**dpep1 Dipeptidase in Danio rerio**

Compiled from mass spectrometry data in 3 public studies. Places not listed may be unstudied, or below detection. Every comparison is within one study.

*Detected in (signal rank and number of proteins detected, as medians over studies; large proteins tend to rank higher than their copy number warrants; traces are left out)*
- gastrointestinal tract; #45 of 1700 (1 study)
- gut; #230 of 480 (1 study)
- larval trunk; #2200 of 5700 (1 study)